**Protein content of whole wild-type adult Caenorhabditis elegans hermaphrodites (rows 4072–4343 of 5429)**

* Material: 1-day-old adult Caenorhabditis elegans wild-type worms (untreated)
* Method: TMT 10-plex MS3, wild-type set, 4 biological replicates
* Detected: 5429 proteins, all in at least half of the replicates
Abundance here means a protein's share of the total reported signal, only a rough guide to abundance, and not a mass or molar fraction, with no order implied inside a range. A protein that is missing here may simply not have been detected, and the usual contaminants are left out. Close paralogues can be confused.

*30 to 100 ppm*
gene	description
abi-1	ABl Interactor homolog
abts-2	Anion transporter ABTS-2
acl-9	ACyLtransferase-like
amx-2	AMine oXidase family
ani-3	Anillin-like protein 3
apb-3	AP-3 complex subunit beta
ape-1	Apoptotic enhancer 1 protein
atg-16.2	Autophagic-related protein 16.2
B0001.8	SET domain-containing protein
B0261.6	DUF4015 domain-containing protein
bam-2	Neurexin-related protein bam-2
bet-2	BET (Two bromodomains) family protein
bpl-1	Biotin Protein Ligase
C01G10.7	Citramalyl-CoA lyase, mitochondrial
C14F11.6	dTDP-4-dehydrorhamnose 3,5-epimerase
C16A3.6	Protein MAK16 homolog
C18F10.7	Ankyrin repeat domain-containing protein
C25A11.2	BTB domain-containing protein
C29G2.6	Uncharacterized protein C29G2.6
C35D10.5	Ubiquinol-cytochrome c chaperone domain-containing protein
C39H7.4	MARVEL domain-containing protein
C40H1.7	Fungal lipase-type domain-containing protein
cam-1	Tyrosine-protein kinase receptor cam-1
cdc-25.1	M-phase inducer phosphatase cdc-25.1
cdh-7	CaDHerin family
ceh-60	Homeobox protein ceh-60
CELE_D1005.2	UTP--glucose-1-phosphate uridylyltransferase
CELE_D2030.11	Centromere/kinetochore protein zw10 homolog
CELE_E01A2.5	Diphthine--ammonia ligase
CELE_F13D2.1	Alpha-2-macroglobulin domain-containing protein
CELE_F18H3.1	SPRY domain-containing protein 7
CELE_F19F10.3	DUF4440 domain-containing protein
CELE_F22E12.1	BPTI/Kunitz inhibitor domain-containing protein
CELE_F26F12.3	IBR domain-containing protein
CELE_F28F5.6	Secreted protein
CELE_F28H7.3	Fungal lipase-type domain-containing protein
CELE_F31C3.2	PAP-associated domain-containing protein
CELE_F36A2.12	Thymosin beta
CELE_F44E2.10	Malectin domain-containing protein
CELE_F49B2.6	Aminopeptidase
CELE_F49F1.7	ShKT domain-containing protein
CELE_F52C12.2	Probable ribosome biogenesis protein CELE_F52C12.2
CELE_F52C6.2	Ubiquitin-like domain-containing protein
CELE_F53H4.2	DUF19 domain-containing protein
CELE_F55C12.5	SMP-LTD domain-containing protein
CELE_F56A11.5	MOSC domain-containing protein
CELE_F57B10.4	Protein MRVI1
CELE_F58B3.6	Interferon-related developmental regulator N-terminal domain-containing protein
CELE_F59E12.9	TFIIS central domain-containing protein
CELE_H05L14.2	RING-type E3 ubiquitin transferase
CELE_H18N23.2	Protein phosphatase 1 regulatory subunit
CELE_K04A8.1	Methyltransf_11 domain-containing protein
CELE_K07A3.3	ATP-dependent Clp protease ATP-binding subunit clpX-like, mitochondrial
CELE_K07B1.4	Acyltransferase
CELE_K07H8.2	SLC41A/MgtE integral membrane domain-containing protein
CELE_K08E7.5	Prion-like-(Q/N-rich)-domain-bearing protein
CELE_K10B3.1	Small EDRK-rich factor-like N-terminal domain-containing protein
CELE_M70.4	ILEI/PANDER domain-containing protein
CELE_R04F11.5	Mitochondrial import inner membrane translocase subunit Tim29
CELE_R07E3.1	Pept_C1 domain-containing protein
CELE_T05E7.1	BAAT_C domain-containing protein
CELE_T10H9.8	EF-hand domain-containing protein
CELE_T24G10.2	DM2 domain-containing protein
CELE_T26E3.4	RWD domain-containing protein
CELE_W02H5.2	SOCS box domain-containing protein
CELE_W03A5.6	Protein kinase domain-containing protein
CELE_W10G11.19	DUF4105 domain-containing protein
CELE_Y39B6A.37	Structural protein
CELE_Y41D4A.6	Glutamyl-tRNA(Gln) amidotransferase subunit A, mitochondrial
CELE_Y41E3.7	Golgi resident protein GCP60
CELE_Y48G8AL.13	TLC domain-containing protein
CELE_Y50D7A.3	phosphorylase kinase
CELE_Y51A2D.7	Integrator complex subunit 5
CELE_Y52B11A.10	MI domain-containing protein
CELE_Y54G2A.10	Gliding motility protein GldN
CELE_Y55B1AR.2	Flocculation protein FLO11
CELE_Y58A7A.3	IBR domain-containing protein
CELE_Y67D2.7	Early ELOngation arrest
CELE_Y71H2B.2	Phosphorylated adapter RNA export protein
CELE_Y73C8B.2	AB hydrolase-1 domain-containing protein
CELE_Y82E9BR.19	F-box domain-containing protein
cir-1	CIR (Transcription factor CBF1 Interacting coRepressor) homolog
cku-70	Caenorhabditis KU
clr-1	protein-tyrosine-phosphatase
col-39	Cuticle collagen 39
coq-5	2-methoxy-6-polyprenyl-1,4-benzoquinol methylase, mitochondrial
crh-1	CREB homolog crh-1
dhs-4	DeHydrogenases, Short chain
E02H1.5	Uncharacterized protein E02H1.5
eak-7	Enhancer of AKt-1 null
elo-2	Long chain fatty acid elongase 2
enpp-1	Ectonucleotide pyrophosphatase/phosphodiesterase C27A7.1
ethe-1	ETHE1 (Human ETHylmalonic Encephalopathy) homolog
F11A10.5	Protein ST7 homolog
famk-1	Extracellular serine/threonine protein kinase CeFam20
fgt-1	Facilitated glucose transporter protein 1
gfl-1	YEATS domain-containing protein
gtf-2A2	Transcription initiation factor IIA subunit 2
hda-5	Histone deacetylase
hmr-1	Cadherin-related hmr-1
ife-2	Eukaryotic translation initiation factor 4E-2
ify-1	Securin-like protein
kbp-3	Kinetochore-binding protein 3
lsy-13	ING family member lsy-13
mbk-2	MiniBrain Kinase (Drosophila) homolog
mes-2	Histone-lysine N-methyltransferase mes-2
mev-1	Succinate dehydrogenase cytochrome b560 subunit, mitochondrial
mig-14	Protein wntless homolog
mig-18	Abnormal cell migration protein 18
mlk-1	Mitogen-activated protein kinase kinase kinase mlk-1
mrpl-49	Large ribosomal subunit protein mL49
nep-1	Neprilysin-1
npp-19	Nucleoporin NUP35
ooc-3	Chloride channel CLIC-like protein 1
pch-2	Putative pachytene checkpoint protein 2
pck-3	Phosphoenolypyruvate CarboxyKinase
pid-4	Protein pid-4
plc-3	1-phosphatidylinositol 4,5-bisphosphate phosphodiesterase gamma plc-3
pqe-1	Putative RNA exonuclease pqe-1
R08D7.5	Uncharacterized calcium-binding protein R08D7.5
rbpl-1	Retinoblastoma Binding Protein Like
rict-1	RICTOR_N domain-containing protein
sas-5	Spindle assembly abnormal protein 5
sel-13	Suppressor/Enhancer of Lin-12
sgca-1	SarcoGlyCan Alpha homolog
skat-1	Probable amino acid transporter skat-1
skr-7	Skp1-related protein
sod-4	Superoxide dismutase
spe-48	UBA domain-containing protein
sqv-6	Xylosyltransferase sqv-6
ssp-33	Sperm Specific family, class P
syx-3	Putative syntaxin-3
tag-290	BPTI/Kunitz inhibitor domain-containing protein
tag-38	sphinganine-1-phosphate aldolase
tat-4	Phospholipid-transporting ATPase
thoc-7	THO Complex (Transcription factor/nuclear export) subunit
ttr-37	TransThyretin-Related family domain
ttr-48	TransThyretin-Related family domain
unc-17	Vesicular acetylcholine transporter unc-17
vav-1	Protein vav-1
vps-20	Related to yeast Vacuolar Protein Sorting factor
vps-22	Vacuolar-sorting protein SNF8
wars-2	Tryptophan--tRNA ligase, mitochondrial
xpb-1	XPB (Xeroderma Pigmentosum complementation group B) related
Y75B8A.31	FAM172 family protein homolog Y75B8A.31
znf-593	Zinc finger protein 593 homolog
zoo-1	ZO-1 (Zonula Occludens tight junctional protein) Ortholog

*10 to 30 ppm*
gene	description
acn-1	Inactive angiotensin-converting enzyme-related protein
acy-1	Adenylyl CYclase
arid-1	AT-rich interactive domain-containing protein arid-1
arp-11	Actin-Related Proteins
arrd-7	ARRestin Domain protein
atg-18	Autophagy-related protein 18
B0001.3	DUF4210 domain-containing protein
B0001.4	Probable uridine-cytidine kinase
B0024.4	CUB_2 domain-containing protein
bre-3	Beta-1,4-mannosyltransferase bre-3
C05D11.5	Putative hydroxypyruvate isomerase
C07H6.4	U2 snRNP-associated SURP motif-containing protein
C09B8.4	Transmembrane protein 53
C13F10.5	SAYSvFN domain-containing protein
C14B1.9	Chondroitin proteoglycan 4 domain-containing protein
C15H9.5	GOST seven transmembrane domain-containing protein
C26B9.1	PH domain-containing protein
C35B8.3	T-cell activation inhibitor, mitochondrial
C47E12.2	ADP/ATP translocase
C55A6.7	DeHydrogenases, Short chain
C56G2.3	Uncharacterized protein C56G2.3
cdk-12	Cyclin-dependent kinase 12
ced-12	Uncharacterized protein
CELE_F08F1.4	Uncharacterized protein
CELE_F08G12.1	Rab-like protein 6
CELE_F10G8.9	beta-ketoacyl-[acyl-carrier-protein] synthase I
CELE_F11D5.1	PH domain-containing protein
CELE_F13H10.8	Small subunit of serine palmitoyltransferase
CELE_F16F9.4	Alpha/beta hydrolase fold-3 domain-containing protein
CELE_F18A1.7	Chondroitin proteoglycan 4 domain-containing protein
CELE_F19F10.12	Beta-Casp domain-containing protein
CELE_F21C10.10	3-hydroxyacyl-CoA dehydrogenase NAD binding domain-containing protein
CELE_F23H11.4	Rho-GAP domain-containing protein
CELE_F32B6.4	SH2 domain-containing protein
CELE_F42A10.7	MD-2-related lipid-recognition domain-containing protein
CELE_F49C12.9	UBA domain-containing protein
CELE_F54F7.3	DUF19 domain-containing protein
CELE_F56C9.7	DUF19 domain-containing protein
CELE_F56D2.2	RBR-type E3 ubiquitin transferase
CELE_H20E11.3	CUB-like domain-containing protein
CELE_K03B4.1	Seryl-tRNA synthetase
CELE_K08E4.2	Glycolipid transfer protein domain-containing protein
CELE_R02D5.3	Ground-like domain-containing protein
CELE_R06C1.4	RRM domain-containing protein
CELE_R09A1.2	BTB domain-containing protein
CELE_R10H10.6	riboflavin kinase
CELE_R12C12.5	Charged multivesicular body protein 4b
CELE_R90.1	Protein kinase domain-containing protein
CELE_T06A4.3	ShKT domain-containing protein
CELE_T10H10.2	Sulfhydryl oxidase
CELE_T16A9.5	Membrane transporter protein
CELE_T23F2.2	Uncharacterized protein
CELE_T27F6.7	Uncharacterized protein
CELE_Y106G6H.1	Saposin B-type domain-containing protein
CELE_Y14H12B.2	SPK domain-containing protein
CELE_Y15E3A.4	Major facilitator superfamily (MFS) profile domain-containing protein
CELE_Y26E6A.3	Methyltransferase-like 26
CELE_Y32F6B.1	Solute carrier organic anion transporter family member
CELE_Y39G10AR.9	WD_REPEATS_REGION domain-containing protein
CELE_Y45G5AM.3	FBA_2 domain-containing protein
CELE_Y55D9A.2	G-patch domain-containing protein
CELE_Y56A3A.31	SOSS complex subunit A homolog
CELE_Y62E10A.20	Tim44-like domain-containing protein
CELE_Y62E10A.23	Mediator complex subunit 9
CELE_Y71G10AR.4	P3 protein
CELE_ZC328.3	VASt domain-containing protein
CELE_ZK1098.11	Protein NATD1
CELE_ZK1240.2	RING-type domain-containing protein
CELE_ZK546.4	Energy transducer TonB
chin-1	CHImaeriN (Rac-GTPase-activating protein) homolog
chn-1	C-term of Hsp70-iNteracting protein (CHIP family)
dnj-22	DNaJ domain (Prokaryotic heat shock protein)
dpf-2	Dipeptidyl peptidase family member 2
elb-1	ELongin B
elo-5	Long chain fatty acid elongase 5
epg-7	Ectopic P Granules
F32A5.4	Uncharacterized protein F32A5.4
F33D4.4	Putative sphingolipid delta(4)-desaturase
F36D4.5	Desumoylating isopeptidase 1 homolog
F44B9.2	Uncharacterized protein F44B9.2
F54C8.1	Probable 3-hydroxyacyl-CoA dehydrogenase F54C8.1
fem-2	Protein phosphatase fem-2
flcn-1	
gcc-1	Grip (GRIP) and Coiled-Coil domain containing protein related
gei-4	GEX Interacting protein
gly-11	Putative polypeptide N-acetylgalactosaminyltransferase 11
gon-2	Transient receptor potential channel
gpc-2	G Protein, Gamma subunit
gpr-2	G-protein regulator 2
hex-1	Beta-hexosaminidase A
hsp-16.1	Heat shock protein Hsp-16.1/Hsp-16.11
inx-9	Innexin
ipla-2	Intracellular phospholipase A2
lin-13	Zinc finger protein lin-13
mct-2	MonoCarboxylate Transporter family
mdt-18	Mediator of RNA polymerase II transcription subunit 18
mdt-28	Coiled-coil domain-containing protein mdt-28
mec-12	Tubulin alpha-3 chain
mex-5	Zinc finger protein mex-5
mff-2	Mitochondrial Fission Factor
mxl-1	Max-like protein 1
nkb-2	Na+/K+ ATPase, Beta subunit
pde-6	Probable 3',5'-cyclic phosphodiesterase pde-6
pdpr-1	Pyruvate Dehydrogenase Phosphatase Regulatory subunit
pek-1	Eukaryotic translation initiation factor 2-alpha kinase pek-1
pept-1	Peptide transporter family 1
pos-1	RNA-binding protein pos-1
rde-4	RNA interference promoting factor
rin-1	RIN (Ras/Rab INteractor) homolog
rnh-2	Ribonuclease H2 subunit A
sfxn-2	Sideroflexin
simr-1	Protein simr-1
sta-2	Signal transducer and activator of transcription b
stdh-1	Putative steroid dehydrogenase 1
suco-1	SUn (SUN) domain Containing Ossification factor homolog
sup-17	Disintegrin and metalloproteinase domain-containing protein 10 homolog
tag-353	Ubiquitin-like domain-containing protein
tnt-3	TropoNin T
uda-1	Nucleoside-diphosphatase uda-1
ugt-50	Putative UDP-glucuronosyltransferase ugt-50
unc-104	Kinesin-like protein unc-104
unc-73	Guanine nucleotide exchange factor UNC-73A
unc-85	Probable histone chaperone asf-1
vps-39	Vacuolar protein sorting-associated protein 39 homolog
ztf-4	Zinc finger putative Transcription Factor family